# E9PAM4, Phosphatidylinositol 4-kinase type 2, Homo sapiens

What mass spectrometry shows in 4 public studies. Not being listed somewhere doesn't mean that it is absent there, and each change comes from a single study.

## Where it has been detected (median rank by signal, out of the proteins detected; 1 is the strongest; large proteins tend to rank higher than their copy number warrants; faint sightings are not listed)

- hCMEC/D3 cells [#960 of 3200 (1 study)]
- hepatocytes [#1900 of 5200 (2 studies, 1400 to 2300)]
- CHME3 cells [#2200 of 3800 (1 study)]

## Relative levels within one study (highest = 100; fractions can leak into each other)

- hepatocytes 100, Kupffer cells 4, hepatic stellate cells 1

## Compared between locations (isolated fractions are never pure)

- hepatic stellate cells vs hepatocytes [Homo sapiens]: 210x lower (n=3)
- liver sinusoidal endothelial cells vs hepatocytes [Homo sapiens]: quantified only in Hepatocytes (n=3)